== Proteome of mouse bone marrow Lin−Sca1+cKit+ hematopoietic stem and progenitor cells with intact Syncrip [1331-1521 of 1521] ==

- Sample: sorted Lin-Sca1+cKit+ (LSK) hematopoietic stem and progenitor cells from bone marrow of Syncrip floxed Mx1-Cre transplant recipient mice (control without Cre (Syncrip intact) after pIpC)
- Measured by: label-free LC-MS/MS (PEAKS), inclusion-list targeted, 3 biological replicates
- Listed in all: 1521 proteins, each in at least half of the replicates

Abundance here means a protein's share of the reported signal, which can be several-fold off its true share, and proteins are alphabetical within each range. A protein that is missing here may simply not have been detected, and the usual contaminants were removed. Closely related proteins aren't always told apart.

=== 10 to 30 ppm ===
Hacd3 (Very-long-chain (3R)-3-hydroxyacyl-CoA dehydratase 3); Mcts1 (Malignant T-cell-amplified sequence 1); Ndufb8 (NADH dehydrogenase [ubiquinone] 1 beta subcomplex subunit 8, mitochondrial).

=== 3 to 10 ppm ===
Aco1 (Cytoplasmic aconitate hydratase); Acot2 (Acyl-coenzyme A thioesterase 2, mitochondrial); Acsl1 (Long-chain-fatty-acid--CoA ligase 1); Ak3 (GTP:AMP phosphotransferase AK3, mitochondrial); Ankle2 (Ankyrin repeat and LEM domain-containing protein 2); Ankrd13a (Ankyrin repeat domain-containing protein 13A); Apip (Methylthioribulose-1-phosphate dehydratase); Ash2l (Set1/Ash2 histone methyltransferase complex subunit ASH2); Atp2a3 (Sarcoplasmic/endoplasmic reticulum calcium ATPase 3); Atrx (Transcriptional regulator ATRX); Btk (Tyrosine-protein kinase BTK); Casp7 (Caspase-7); Cbfb (Core-binding factor subunit beta); Cdc40 (Pre-mRNA-processing factor 17); Cdk4 (Cyclin-dependent kinase 4).
Chaf1a (Chromatin assembly factor 1 subunit A); Chaf1b (Chromatin assembly factor 1 subunit B); Champ1 (Chromosome alignment-maintaining phosphoprotein 1); Clic4 (Chloride intracellular channel protein 4); Cluh (Clustered mitochondria protein homolog); Cnn2 (Calponin-2); Cnpy3 (Protein canopy homolog 3); Comt (Catechol O-methyltransferase); Copg1 (Coatomer subunit gamma-1); Cops4 (COP9 signalosome complex subunit 4); Cpsf4 (Cleavage and polyadenylation specificity factor subunit 4); Cstf3 (Cleavage stimulation factor subunit 3); Ddah2 (Putative hydrolase DDAH2); Ddx47 (Probable ATP-dependent RNA helicase DDX47); Denr (Density-regulated protein).
Dnajb1 (DnaJ homolog subfamily B member 1); Dock10 (Dedicator of cytokinesis protein 10); Dock11 (Dedicator of cytokinesis protein 11); Dpp3 (Dipeptidyl peptidase 3); Edc4 (Enhancer of mRNA-decapping protein 4); Eef1e1 (Eukaryotic translation elongation factor 1 epsilon-1); Eefsec (Selenocysteine-specific elongation factor); Eif2ak2 (Interferon-induced, double-stranded RNA-activated protein kinase); Eif4g2 (Eukaryotic translation initiation factor 4 gamma 2); Eloa (Elongin-A); Esf1 (ESF1 homolog); Exosc5 (Exosome complex component RRP46); Exosc8 (Exosome complex component RRP43); Ezh2 (Histone-lysine N-methyltransferase EZH2); Fam50a (Protein FAM50A).
Fli1 (Friend leukemia integration 1 transcription factor); Fto (Alpha-ketoglutarate-dependent dioxygenase FTO); Ftsj3 (pre-rRNA 2'-O-ribose RNA methyltransferase FTSJ3); Gabpa (GA-binding protein alpha chain); Gatad2a (Transcriptional repressor p66 alpha); Get3 (ATPase GET3); Gfm1 (Elongation factor G, mitochondrial); Gins3 (DNA replication complex GINS protein PSF3); Glb1 (Beta-galactosidase); Glyr1 (Cytokine-like nuclear factor N-PAC); Gnl2 (Nucleolar GTP-binding protein 2); Gpd2 (Glycerol-3-phosphate dehydrogenase, mitochondrial); Gtf2b (Transcription initiation factor IIB); Gtf2f1 (General transcription factor IIF subunit 1); Gyg1 (Glycogenin-1).
Hmgn2 (Non-histone chromosomal protein HMG-17); Hpf1 (Histone PARylation factor 1); Hsd17b12 (Very-long-chain 3-oxoacyl-CoA reductase); Hsdl2 (Hydroxysteroid dehydrogenase-like protein 2); Hspa4l (Heat shock 70 kDa protein 4L); Huwe1 (E3 ubiquitin-protein ligase HUWE1); Ilkap (Integrin-linked kinase-associated serine/threonine phosphatase 2C); Itga4 (Integrin alpha-4); Kit (Mast/stem cell growth factor receptor Kit); Larp4 (La-related protein 4); Lrch4 (Leucine-rich repeat and calponin homology domain-containing protein 4); Lrpap1 (Alpha-2-macroglobulin receptor-associated protein); Map4 (Microtubule-associated protein 4); Mapkapk2 (MAP kinase-activated protein kinase 2); Meaf6 (Chromatin modification-related protein MEAF6).
Memo1 (Protein MEMO1); Mmut (Methylmalonyl-CoA mutase, mitochondrial); Morf4l1 (Mortality factor 4-like protein 1); Mrpl19 (Large ribosomal subunit protein bL19m); Mrps22 (Small ribosomal subunit protein mS22); Mta1 (Metastasis-associated protein MTA1); Myo18a (Unconventional myosin-XVIIIa); Myo1g (Unconventional myosin-Ig); Ndufa13 (NADH dehydrogenase [ubiquinone] 1 alpha subcomplex subunit 13); Ndufa9 (NADH dehydrogenase [ubiquinone] 1 alpha subcomplex subunit 9, mitochondrial); Nol7 (U3 small nucleolar RNA-associated protein NOL7); Npepps (Puromycin-sensitive aminopeptidase); Nploc4 (Nuclear protein localization protein 4 homolog); Nt5c2 (Cytosolic purine 5'-nucleotidase); Nubp2 (Cytosolic Fe-S cluster assembly factor NUBP2).
Nup37 (Nucleoporin Nup37); Nvl (Nuclear valosin-containing protein-like); Nxt1 (NTF2-related export protein 1); Osbpl8 (Oxysterol-binding protein-related protein 8); Otud4 (OTU domain-containing protein 4); Paf1 (RNA polymerase II-associated factor 1 homolog); Papola (Poly(A) polymerase alpha); Papss1 (Bifunctional 3'-phosphoadenosine 5'-phosphosulfate synthase 1); Pbrm1 (Protein polybromo-1); Pccb (Propionyl-CoA carboxylase beta chain, mitochondrial); Pcmt1 (Protein-L-isoaspartate(D-aspartate) O-methyltransferase); Pepd (Xaa-Pro dipeptidase); Pkn1 (Serine/threonine-protein kinase N1); Poldip2 (Polymerase delta-interacting protein 2); Ppa2 (Inorganic pyrophosphatase 2, mitochondrial).
Ppp3r1 (Calcineurin subunit B type 1); Ppp4r3a (Serine/threonine-protein phosphatase 4 regulatory subunit 3A); Ppp6r3 (Serine/threonine-protein phosphatase 6 regulatory subunit 3); Ppt1 (Palmitoyl-protein thioesterase 1); Prcp (Lysosomal Pro-X carboxypeptidase); Ptgr1 (Prostaglandin reductase 1); Ptpn7 (Tyrosine-protein phosphatase non-receptor type 7); Pum3 (Pumilio homolog 3); Pygb (Glycogen phosphorylase, brain form); Pygl (Glycogen phosphorylase, liver form); Q91V76 (Ester hydrolase C11orf54 homolog); Rab38 (Ras-related protein Rab-38); Rab3gap1 (Rab3 GTPase-activating protein catalytic subunit); Rab44 (Ras-related protein Rab-44); Rad50 (DNA repair protein RAD50).
Ripk1 (Receptor-interacting serine/threonine-protein kinase 1); Rpia (Ribose-5-phosphate isomerase); Rpl7l1 (Large ribosomal subunit protein uL30-like 1); Rpp30 (Ribonuclease P protein subunit p30); Rrp1 (Ribosomal RNA processing protein 1 homolog A); RtcA (RNA 3'-terminal phosphate cyclase); Runx3 (Runt-related transcription factor 3); Rwdd1 (RWD domain-containing protein 1); Samsn1 (SAM domain-containing protein SAMSN-1); Sec63 (Translocation protein SEC63 homolog); Setd7 (Histone-lysine N-methyltransferase SETD7); Slc25a13 (Electrogenic aspartate/glutamate antiporter SLC25A13, mitochondrial); Snx12 (Sorting nexin-12); Spi1 (Transcription factor PU.1); Stag2 (Cohesin subunit SA-2).
Stx7 (Syntaxin-7); Surf6 (Surfeit locus protein 6); Suv39h1 (Histone-lysine N-methyltransferase SUV39H1); Sympk (Symplekin); Tdrd6 (Tudor domain-containing protein 6); Tgtp1 (T-cell-specific guanine nucleotide triphosphate-binding protein 1); Thoc2 (THO complex subunit 2); Tia1 (Cytotoxic granule associated RNA binding protein TIA1); Tiprl (TIP41-like protein); Tnfaip8 (Tumor necrosis factor alpha-induced protein 8); Tox4 (TOX high mobility group box family member 4); Tpd52 (Tumor protein D52); Tpp2 (Tripeptidyl-peptidase 2); Trmt61a (tRNA (adenine(58)-N(1))-methyltransferase catalytic subunit TRMT61A); Ttc1 (Tetratricopeptide repeat protein 1).
Ttll12 (Tubulin--tyrosine ligase-like protein 12); Tubg1 (Tubulin gamma-1 chain); Txndc9 (Thioredoxin domain-containing protein 9); Ube2g1 (Ubiquitin-conjugating enzyme E2 G1); Usp4 (Ubiquitin carboxyl-terminal hydrolase 4); Utp14a (U3 small nucleolar RNA-associated protein 14 homolog A); Vav1 (Proto-oncogene vav); Wbp11 (WW domain-binding protein 11); Wdhd1 (WD repeat and HMG-box DNA-binding protein 1); Wdr3 (WD repeat-containing protein 3); Xab2 (Pre-mRNA-splicing factor SYF1); Xpnpep1 (Xaa-Pro aminopeptidase 1); Zc3h4 (Zinc finger CCCH domain-containing protein 4); Zc3hav1 (Zinc finger CCCH-type antiviral protein 1); Zcchc8 (Zinc finger CCHC domain-containing protein 8).
Zmpste24 (CAAX prenyl protease 1 homolog); Znf330 (Zinc finger protein 330); Znf622 (Cytoplasmic 60S subunit biogenesis factor ZNF622); Znrd2 (Protein ZNRD2); Zpr1 (Zinc finger protein ZPR1).

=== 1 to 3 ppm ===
Cdc73 (Parafibromin); Clip1 (CAP-Gly domain-containing linker protein 1); Epb41l2 (Band 4.1-like protein 2); Eps15 (Epidermal growth factor receptor substrate 15); Flii (Protein flightless-1 homolog); Fn3krp (Ketosamine-3-kinase); Got1 (Aspartate aminotransferase, cytoplasmic); Kif5b (Kinesin-1 heavy chain); Macf1 (Microtubule-actin cross-linking factor 1, isoforms 1/2/3/4); Mrpl45 (Large ribosomal subunit protein mL45); Oard1 (ADP-ribose glycohydrolase OARD1); Plin3 (Perilipin-3); Prrc1 (Protein PRRC1); Rbpms (RNA-binding protein with multiple splicing); Rpap3 (RNA polymerase II-associated protein 3); Skap2 (Src kinase-associated phosphoprotein 2); Sms (Spermine synthase).
Vac14 (Protein VAC14 homolog).